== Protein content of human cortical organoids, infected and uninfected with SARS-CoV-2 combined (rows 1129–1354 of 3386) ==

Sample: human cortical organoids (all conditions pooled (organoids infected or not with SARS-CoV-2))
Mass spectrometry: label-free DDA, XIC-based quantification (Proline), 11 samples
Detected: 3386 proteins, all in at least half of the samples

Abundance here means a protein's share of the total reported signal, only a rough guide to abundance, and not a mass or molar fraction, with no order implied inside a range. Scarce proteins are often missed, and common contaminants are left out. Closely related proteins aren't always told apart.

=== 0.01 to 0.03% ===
gene	description
ABCF1	ATP-binding cassette sub-family F member 1
ABHD10	Palmitoyl-protein thioesterase ABHD10, mitochondrial
ACAD9	Complex I assembly factor ACAD9, mitochondrial
ACADSB	Short/branched chain specific acyl-CoA dehydrogenase, mitochondrial
ACOT2	Acyl-coenzyme A thioesterase 2, mitochondrial
ADRM1	Proteasomal ubiquitin receptor ADRM1
ADSS2	Adenylosuccinate synthetase isozyme 2
AIMP1	Aminoacyl tRNA synthase complex-interacting multifunctional protein 1
AIMP2	Aminoacyl tRNA synthase complex-interacting multifunctional protein 2
ALDH4A1	Delta-1-pyrroline-5-carboxylate dehydrogenase, mitochondrial
ANKFY1	Rabankyrin-5
ANXA4	Annexin A4
ANXA7	Annexin A7
AP3D1	AP-3 complex subunit delta-1
APPL1	DCC-interacting protein 13-alpha
APRT	Adenine phosphoribosyltransferase
ARHGEF7	Rho guanine nucleotide exchange factor 7
ARPC3	Actin-related protein 2/3 complex subunit 3
ATP1A2	Sodium/potassium-transporting ATPase subunit alpha-2
ATP5MF	ATP synthase F(0) complex subunit f, mitochondrial
ATP5PD	ATP synthase peripheral stalk subunit d, mitochondrial
ATP6V0D1	V-type proton ATPase subunit d 1
ATP6V1C1	V-type proton ATPase subunit C 1
ATP6V1D	V-type proton ATPase subunit D
BCAT1	Branched-chain-amino-acid aminotransferase, cytosolic
BSCL2	Seipin
C1QBP	Complement component 1 Q subcomponent-binding protein, mitochondrial
CAB39	Calcium-binding protein 39
CALB2	Calretinin
CAPNS1	Calpain small subunit 1
CASP3	Caspase-3
CCDC47	PAT complex subunit CCDC47
CD200	OX-2 membrane glycoprotein
CDK5RAP3	CDK5 regulatory subunit-associated protein 3
CDS2	Phosphatidate cytidylyltransferase 2
CELF1	CUGBP Elav-like family member 1
CKMT1A	Creatine kinase U-type, mitochondrial
CLIC6	Chloride intracellular channel protein 6
CORO1B	Coronin-1B
COX4I1	Cytochrome c oxidase subunit 4 isoform 1, mitochondrial
CPE	Carboxypeptidase E
CRAT	Carnitine O-acetyltransferase
CRIP2	Cysteine-rich protein 2
CSK	Tyrosine-protein kinase CSK
CSNK2A2	Casein kinase II subunit alpha'
CTBP2	C-terminal-binding protein 2
CTNNBL1	Beta-catenin-like protein 1
CYB5B	Cytochrome b5 type B
CYFIP2	Cytoplasmic FMR1-interacting protein 2
CYRIB	CYFIP-related Rac1 interactor B
DBT	Lipoamide acyltransferase component of branched-chain alpha-keto acid dehydrogenase complex, mitochondrial
DCAKD	Dephospho-CoA kinase domain-containing protein
DCLK2	Serine/threonine-protein kinase DCLK2
DDX46	Probable ATP-dependent RNA helicase DDX46
DECR1	2,4-dienoyl-CoA reductase [(3E)-enoyl-CoA-producing], mitochondrial
DNAJB1	DnaJ homolog subfamily B member 1
DNAJC10	DnaJ homolog subfamily C member 10
DNPEP	Aspartyl aminopeptidase
DPM1	Dolichol-phosphate mannosyltransferase subunit 1
DRG1	Developmentally-regulated GTP-binding protein 1
DTD1	D-aminoacyl-tRNA deacylase 1
ECI2	Enoyl-CoA delta isomerase 2
EDC4	Enhancer of mRNA-decapping protein 4
EIF2AK2	Interferon-induced, double-stranded RNA-activated protein kinase
EIF2B1	Translation initiation factor eIF2B subunit alpha
EIF3G	Eukaryotic translation initiation factor 3 subunit G
EIF4B	Eukaryotic translation initiation factor 4B
EIF4E	Eukaryotic translation initiation factor 4E
EPHX2	Bifunctional epoxide hydrolase 2
EXOC2	Exocyst complex component 2
EXOC4	Exocyst complex component 4
EXOC5	Exocyst complex component 5
FADS2	Acyl-CoA 6-desaturase
FAF2	FAS-associated factor 2
FHL1	Four and a half LIM domains protein 1
FKBP8	Peptidyl-prolyl cis-trans isomerase FKBP8
FXR1	RNA-binding protein FXR1
GALK1	Galactokinase
GALNT2	Polypeptide N-acetylgalactosaminyltransferase 2
GATD3B	Glutamine amidotransferase-like class 1 domain-containing protein 3B, mitochondrial
GFUS	GDP-L-fucose synthase
GIT1	ARF GTPase-activating protein GIT1
GLDC	Glycine dehydrogenase (decarboxylating), mitochondrial
GLYR1	Cytokine-like nuclear factor N-PAC
GMFB	Glia maturation factor beta
GNA11	Guanine nucleotide-binding protein subunit alpha-11
GNAI1	Guanine nucleotide-binding protein G(i) subunit alpha-1
GORASP2	Golgi reassembly-stacking protein 2
GSK3A	Glycogen synthase kinase-3 alpha
GSK3B	Glycogen synthase kinase-3 beta
H1-3	Histone H1.3
H2BC20P	Putative histone H2B type 2-C
HDGFL3	Hepatoma-derived growth factor-related protein 3
HDHD2	Haloacid dehalogenase-like hydrolase domain-containing protein 2
HDLBP	Vigilin
HGS	Hepatocyte growth factor-regulated tyrosine kinase substrate
HM13	Signal peptide peptidase
IDH3A	Isocitrate dehydrogenase [NAD] subunit alpha, mitochondrial
KDM1A	Lysine-specific histone demethylase 1A
KIF1A	Kinesin-like protein KIF1A
KLC4	Kinesin light chain 4
KRT18	Keratin, type I cytoskeletal 18
LGALS3BP	Galectin-3-binding protein
LIG3	DNA ligase 3
LUC7L3	Luc7-like protein 3
MAN2B1	Lysosomal alpha-mannosidase
MAP2K6	Dual specificity mitogen-activated protein kinase kinase 6
MAPK3	Mitogen-activated protein kinase 3
MAT2B	Methionine adenosyltransferase 2 subunit beta
MCTS1	Malignant T-cell-amplified sequence 1
MMUT	Methylmalonyl-CoA mutase, mitochondrial
MPI	Mannose-6-phosphate isomerase
MTA1	Metastasis-associated protein MTA1
MTAP	S-methyl-5'-thioadenosine phosphorylase
MTCH1	Mitochondrial carrier homolog 1
MTDH	Protein LYRIC
MTREX	Exosome RNA helicase MTR4
MVD	Diphosphomevalonate decarboxylase
MYG1	MYG1 exonuclease
NAT10	RNA cytidine acetyltransferase
NCSTN	Nicastrin
NEDD4L	E3 ubiquitin-protein ligase NEDD4-like
NELFB	Negative elongation factor B
NHLRC2	NHL repeat-containing protein 2
NIPSNAP2	Protein NipSnap homolog 2
NIPSNAP3A	Protein NipSnap homolog 3A
NPLOC4	Nuclear protein localization protein 4 homolog
NUDCD1	NudC domain-containing protein 1
NUP155	Nuclear pore complex protein Nup155
NUP205	Nuclear pore complex protein Nup205
NUP210	Nuclear pore membrane glycoprotein 210
NUP85	Nuclear pore complex protein Nup85
NUP98	Nuclear pore complex protein Nup98-Nup96
OCRL	Inositol polyphosphate 5-phosphatase OCRL
PAK3	Serine/threonine-protein kinase PAK 3
PCCB	Propionyl-CoA carboxylase beta chain, mitochondrial
PCK2	Phosphoenolpyruvate carboxykinase [GTP], mitochondrial
PDS5B	Sister chromatid cohesion protein PDS5 homolog B
PDXP	Chronophin
PEA15	Astrocytic phosphoprotein PEA-15
PELP1	Proline-, glutamic acid- and leucine-rich protein 1
PEPD	Xaa-Pro dipeptidase
PIGS	GPI-anchor transamidase component PIGS
PIGT	GPI-anchor transamidase component PIGT
PITPNB	Phosphatidylinositol transfer protein beta isoform
PLCG1	1-phosphatidylinositol 4,5-bisphosphate phosphodiesterase gamma-1
PLXNB2	Plexin-B2
POLR2B	DNA-directed RNA polymerase II subunit RPB2
PPA2	Inorganic pyrophosphatase 2, mitochondrial
PPM1G	Protein phosphatase 1G
PPOX	Protoporphyrinogen oxidase
PPP2R5E	Serine/threonine-protein phosphatase 2A 56 kDa regulatory subunit epsilon isoform
PPP3CA	Protein phosphatase 3 catalytic subunit alpha
PREPL	Prolyl endopeptidase-like
PRKACB	cAMP-dependent protein kinase catalytic subunit beta
PRPF40A	Pre-mRNA-processing factor 40 homolog A
PRPH	Peripherin
PRRC1	Protein PRRC1
PSAP	Prosaposin
PSMD5	26S proteasome non-ATPase regulatory subunit 5
PTPN1	Tyrosine-protein phosphatase non-receptor type 1
RAB21	Ras-related protein Rab-21
RAB3A	Ras-related protein Rab-3A
RAC1	Ras-related C3 botulinum toxin substrate 1
RAE1	mRNA export factor RAE1
RBBP7	Histone-binding protein RBBP7
RBM12	RNA-binding protein 12
RBM8A	RNA-binding protein 8A
RHOA	Transforming protein RhoA
RPA2	Replication protein A 32 kDa subunit
RPL29	Large ribosomal subunit protein eL29
RPL32	Large ribosomal subunit protein eL32
RPL35	Large ribosomal subunit protein uL29
RPS12	Small ribosomal subunit protein eS12
RTCA	RNA 3'-terminal phosphate cyclase
SACM1L	Phosphatidylinositol-3-phosphatase SAC1
SAR1A	Small COPII coat GTPase SAR1A
SCAMP1	Secretory carrier-associated membrane protein 1
SEC23B	Protein transport protein Sec23B
SEC63	Translocation protein SEC63 homolog
SF3A2	Splicing factor 3A subunit 2
SFXN3	Sideroflexin-3
SH3GLB2	Endophilin-B2
SLC16A3	Monocarboxylate transporter 4
SLC1A3	Excitatory amino acid transporter 1
SLC25A24	Mitochondrial adenyl nucleotide antiporter SLC25A24
SMC1A	Structural maintenance of chromosomes protein 1A
SMC3	Structural maintenance of chromosomes protein 3
SMS	Spermine synthase
SNRPD3	Small nuclear ribonucleoprotein Sm D3
SNX1	Sorting nexin-1
SNX27	Sorting nexin-27
SPTBN2	Spectrin beta chain, non-erythrocytic 2
SSBP1	Single-stranded DNA-binding protein, mitochondrial
SSR4	Translocon-associated protein subunit delta
STAT3	Signal transducer and activator of transcription 3
STRBP	Spermatid perinuclear RNA-binding protein
STT3B	Dolichyl-diphosphooligosaccharide--protein glycosyltransferase subunit STT3B
STX7	Syntaxin-7
SUCLG1	Succinate--CoA ligase [ADP/GDP-forming] subunit alpha, mitochondrial
TBCA	Tubulin-specific chaperone A
TBCC	Tubulin-specific chaperone C
THOP1	Thimet oligopeptidase
TMEM33	Transmembrane protein 33
TMX1	Thioredoxin-related transmembrane protein 1
TPM3	Tropomyosin alpha-3 chain
TPT1	Translationally-controlled tumor protein
TSG101	Tumor susceptibility gene 101 protein
TWF1	Twinfilin-1
TWF2	Twinfilin-2
UBE2K	Ubiquitin-conjugating enzyme E2 K
UBE2L3	Ubiquitin-conjugating enzyme E2 L3
UBE2M	NEDD8-conjugating enzyme Ubc12
UBE3A	Ubiquitin-protein ligase E3A
UBQLN2	Ubiquilin-2
UCHL5	Ubiquitin carboxyl-terminal hydrolase isozyme L5
VBP1	Prefoldin subunit 3
VPS26A	Vacuolar protein sorting-associated protein 26A
VPS26B	Vacuolar protein sorting-associated protein 26B
VPS29	Vacuolar protein sorting-associated protein 29
VPS45	Vacuolar protein sorting-associated protein 45
WDR82	WD repeat-containing protein 82
ZNF207	BUB3-interacting and GLEBS motif-containing protein ZNF207
ZPR1	Zinc finger protein ZPR1
ZYX	Zyxin

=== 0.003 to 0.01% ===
symbol	name
KHDRBS3	KH domain-containing, RNA-binding, signal transduction-associated protein 3